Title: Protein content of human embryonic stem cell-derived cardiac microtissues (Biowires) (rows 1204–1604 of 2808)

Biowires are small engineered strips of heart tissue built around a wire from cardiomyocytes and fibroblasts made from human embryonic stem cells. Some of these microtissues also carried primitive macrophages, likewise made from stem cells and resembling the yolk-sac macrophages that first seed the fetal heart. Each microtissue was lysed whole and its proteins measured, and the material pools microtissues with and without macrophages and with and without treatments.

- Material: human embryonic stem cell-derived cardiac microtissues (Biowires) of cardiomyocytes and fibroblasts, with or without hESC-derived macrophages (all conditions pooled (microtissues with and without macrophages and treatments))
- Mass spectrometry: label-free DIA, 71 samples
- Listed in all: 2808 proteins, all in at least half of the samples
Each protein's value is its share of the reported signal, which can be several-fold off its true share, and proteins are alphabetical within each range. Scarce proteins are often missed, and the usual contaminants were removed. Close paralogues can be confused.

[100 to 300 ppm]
- ABCD3
- ABHD10
- ABLIM1
- ACAD8
- ACOT7
- ADAMTSL4
- AGK
- ALDH3A2
- ALDH5A1
- ALPK3
- AP2B1
- AP2S1
- AP3B1
- AP3M1
- ARMC1
- ARMCX2
- ATAD1
- BLVRA
- CAD
- CBX1
- CELF2
- CHCHD2
- CHP1
- CLIC5
- COPS8
- CORO7
- COX20
- CSE1L
- CSF1R
- CSNK2B
- CSTB
- CTBS
- CYB5A
- CYB5B
- DAP3
- DDX18
- DEK
- DKC1
- DNAJA1
- DNPH1
- DPP4
- DST
- DYNC1I2
- EIF2S1
- EIF2S2
- EIF3H
- EIF4G1
- EPM2AIP1
- FAHD1
- FAM114A1
- FARSB
- FDPS
- FERMT2
- FIS1
- GLRX
- GNG12
- GPS1
- GSR
- GSTM2
- HDGF
- HNRNPF
- IPO5
- ISCA2
- ITGB5
- LAMA4
- LGALS3
- LRRC40
- MACF1
- MANF
- MAP3K20
- MCCC1
- MPST
- MRPL22
- MRPL37
- MRPS2
- MRPS21
- MRPS27
- NAGK
- NAGLU
- NDUFAF3
- NDUFAF4
- NDUFS4
- NFS1
- NPNT
- NT5E
- NUDC
- NUP85
- PCYT1A
- PFDN1
- PFDN5
- PGAM2
- PHPT1
- PPIL1
- PPP1R7
- PPP6C
- PRMT5
- PSMB7
- PTCD3
- PTDSS1
- PTGDS
- PUDP
- RAP2B
- RSL1D1
- SDCBP
- SEPTIN11
- SERPINF1
- SF3B2
- SGTA
- SHBG
- SIRT3
- SKP1
- SNF8
- SNRPB/SNRPN
- SNRPC
- SNU13
- SNX18
- SPRYD4
- SPTB
- SRM
- SRPX
- SSR1
- SSRP1
- TAMM41
- TFAM
- TICAM2/TMED7
- TIMM8A
- TLN2
- TMEM11
- TMEM41A
- TMX2
- TPT1
- TSFM
- TXN
- TXNDC5
- U2AF1
- UBE2E3/UBE2E2
- UGDH
- USP9X
- YARS1
- ZMPSTE24

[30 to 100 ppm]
- ABCF1
- ACSL4
- ACSS2
- ACTN3
- ANP32B
- ANP32E
- ANXA7
- AP1B1
- ARCN1
- ARF5
- ARFGAP2
- ARG1
- ARMCX1
- ARPC5L
- ATP1B3
- ATPAF2
- ATXN10
- BCL2L13
- BDH2
- BPNT1
- BUB3
- C3
- CACYBP
- CAPNS1
- CBR1
- CCDC51
- CDH13
- CHMP5
- CHTOP
- CLPB
- CLPP
- CMAS
- CNPY2
- COA3
- COPS2
- COPS5
- CORO6
- COX6A1
- CPNE3
- CSTF2
- CTNNA3
- CTNNBL1
- CYP51A1
- DBT
- DDT
- DHTKD1
- DIS3
- DNAJA2
- DNAJA3
- DNAJC16
- DPM1
- DTYMK
- EEA1
- EIF2B3
- EIF3I
- EIF5B
- ELOC
- ELP3
- EMC7
- EWSR1
- FAM98B
- FCGR3A
- FKBP9
- FMC1
- FUBP3
- FXR1
- GALNT2
- GARS1
- GATM
- GCDH
- GFM2
- GNA11
- GORASP2
- GPAA1
- GPD1L
- GPLD1
- GSTM1
- GTF2I
- H1-10
- HAGH
- HCCS
- HDHD2
- HEXA
- HIP1
- HMGCS1
- HPR
- HUWE1
- ICAM1
- IDE
- IGF2R
- IMPDH2
- ISCU
- ITGA5
- JPT2
- KARS1
- KPNA6
- LACTB
- LAMTOR2
- LIMS1
- LIN28A
- LNPK
- LOXL2
- LTA4H
- MANBA
- MAPK1
- MBOAT7
- MCM4
- METAP1
- MFN2
- MMAB
- MMP2
- MRPL11
- MRPL17
- MRPL19
- MRPL2
- MRPL21
- MRPL3
- MRPL38
- MRPL41
- MRPL47
- MRPL53
- MRPL55
- MRPS12
- MRPS17
- MRPS18A
- MRPS22
- MRPS28
- MRPS34
- MT-ND5
- MTDH
- MTHFD1L
- MTIF2
- NAA15
- NANS
- NAP1L4
- NARS2
- NCKAP1
- NDRG2
- NDUFB5
- NIT2
- NOL9
- NPC1
- NRAS
- NT5DC2
- NUDT21
- OPLAH
- P4HA2
- PAFAH1B2
- PANK4
- PBXIP1
- PCCA
- PCOLCE
- PDCD6
- PDCD6IP
- PDPR
- PEPD
- PHKA2
- PI4K2A
- PITRM1
- PLBD2
- PMPCA
- PMPCB
- PMVK
- POR
- PPA2
- PPM1G
- PPME1
- PPP1R12B
- PPP2R2A
- PPP2R5D
- PREB
- PRKAA2
- PRKRA
- PRPF31
- PRPF40A
- PSMB4
- PSMB5
- PSMD3
- PSMD4
- PSME3
- PTBP2
- PTGFRN
- PTPA
- PVR
- PXDN
- PYGL
- QKI
- RANBP1
- RAP1B
- RBFOX2
- RCC1
- RCN2
- RCSD1
- RDX
- RFC4
- RFC5
- RHOT2
- RNPEP
- RO60
- RPL34
- RRAGA
- RYR2
- SACM1L
- SAP18
- SARS1
- SART3
- SCAMP3
- SEPTIN10
- SERBP1
- SERPINB9
- SF3B6
- SH3BGRL
- SH3GLB1
- SLC27A6
- SLC3A2
- SLIT3
- SMARCA5
- SMARCC2
- SNTB2
- SNX1
- SNX3
- SNX6
- SRSF10
- SSBP1
- STAT3
- STING1
- STK4/STK3
- STOM
- SUGT1
- SULT1A1
- SUPT16H
- SUSD2
- SYNM
- SYNPO2L
- TAB1
- TARS1
- TCIRG1
- TECR
- TFG
- TIMMDC1
- TIMP1
- TJP1
- TMED1
- TMT1A
- TMX1
- TMX4
- TRAPPC3
- TRIM25
- TSN
- TXLNB
- TXN2
- TXNDC12
- TXNRD1
- UBA6
- UBE2I
- UPF1
- USO1
- VAPA
- VWA8
- YBX1
- YWHAH